Title: Saccharomyces cerevisiae PUB1, Nuclear and cytoplasmic polyadenylated RNA-binding protein PUB1 [P32588]

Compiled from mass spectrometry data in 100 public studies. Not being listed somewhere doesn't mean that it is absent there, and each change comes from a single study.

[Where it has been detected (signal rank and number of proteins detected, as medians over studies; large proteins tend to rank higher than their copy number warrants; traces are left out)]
cultured cells; rank 530 of 2800 (92 studies, middle half 420 to 640)
meiotic cells; rank 590 of 2600 (1 study)
colonies; rank 820 of 2500 (1 study)

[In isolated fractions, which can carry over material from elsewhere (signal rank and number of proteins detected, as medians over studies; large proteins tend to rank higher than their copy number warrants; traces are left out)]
cultured cells, 1,000 g pellet; rank 320 of 3900 (1 study)
cultured cells, nucleus; rank 300 of 3300 (1 study)
cultured cells, 24,000 g pellet; rank 340 of 3400 (1 study)
cultured cells, 12,000 g pellet; rank 380 of 3600 (1 study)
cultured cells, 6,000 g pellet; rank 410 of 4000 (1 study)
cultured cells, 78,000 g pellet; rank 350 of 2800 (1 study)
cultured cells, polysome fraction F2 (disomes); rank 210 of 920 (1 study)
cultured cells, polysome fraction F4; rank 200 of 810 (1 study)
cultured cells, 3,000 g pellet; rank 470 of 3900 (1 study)
cultured cells, polysome fraction F3; rank 220 of 840 (1 study)
cultured cells, cytosol; rank 440 of 2600 (1 study)
cultured cells, soluble fraction; rank 460 of 2700 (3 studies, 380 to 480)
cultured cells, mitochondria; rank 750 of 4100 (1 study)
cultured cells, chromatin; rank 800 of 4300 (2 studies, 740 to 860)
cultured cells, insoluble fraction; rank 720 of 3000 (2 studies, 560 to 880)

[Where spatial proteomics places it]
cytosol; yeast cells

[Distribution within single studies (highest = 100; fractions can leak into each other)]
fractions of cultured cells: whole 100, crude membranes 23, carbonate-washed membranes 8, ER membranes, Rtn1 immunoisolation 5
fractions of cultured cells: 1,000 g pellet 100, 3,000 g pellet 61, 6,000 g pellet 61, 12,000 g pellet 54, down to 78,000 g pellet 43

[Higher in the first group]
nitrogen limitation (C/N 30) vs carbon limitation [Saccharomyces cerevisiae chemostat cultures at dilution rate 0.2 per hour]: 1.7-fold (n=2)
nitrogen limitation (C/N 115) vs carbon limitation [Saccharomyces cerevisiae chemostat cultures at dilution rate 0.2 per hour]: 3.7-fold (n=2)

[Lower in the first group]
42 °C for 30 min then recovery at 25 °C vs 25 °C [soluble fraction of Saccharomyces cerevisiae cultures]: 1.5-fold (n=3)
46 °C for 30 min vs 25 °C [soluble fraction of Saccharomyces cerevisiae cultures]: 2.4-fold (n=3)
Hsf1 depletion with Msn2/Msn4 deletion vs wild type, at 42 °C for 60 min [Saccharomyces cerevisiae cells]: 1.6-fold (n=3)
ethanol vs glucose as carbon source, wild type [Saccharomyces cerevisiae cells]: 1.5-fold (n=4)

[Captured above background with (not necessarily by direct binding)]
HA-PUB1 WT pull-down vs background control pull-down [anti-HA pull-downs from Saccharomyces cerevisiae cell lysates]: 100-fold (n=5)
HA-PUB1 mutant N pull-down vs background control pull-down [anti-HA pull-downs from Saccharomyces cerevisiae cell lysates]: 130-fold (n=5)
Lsm1-TAP pull-down vs total extract [TAP-tag purifications from Saccharomyces cerevisiae cells vs total protein extract of Saccharomyces cerevisiae cells]: 6.6-fold (n=3)
Pab1-TAP pull-down vs total extract [TAP-tag purifications from Saccharomyces cerevisiae cells vs total protein extract of Saccharomyces cerevisiae cells]: 12-fold (n=3)
Pat1-TAP pull-down vs total extract [TAP-tag purifications from Saccharomyces cerevisiae cells vs total protein extract of Saccharomyces cerevisiae cells]: 5.2-fold (n=3)
GFP-Psf2 pull-down vs untagged control, S phase [anti-GFP pull-downs from Saccharomyces cerevisiae cells]: quantified only in S phase GFP-Psf2 (n=3)

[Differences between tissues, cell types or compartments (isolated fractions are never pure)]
Elo3-isolated ER membranes vs whole cell lysate [Saccharomyces cerevisiae cells expressing Elo3 bait grown in SCD complete medium]: 3.3-fold lower (n=3)
Rtn1-isolated ER membranes vs whole cell lysate [Saccharomyces cerevisiae cells expressing Rtn1 bait grown in SCD complete medium]: 3.1-fold lower (n=3)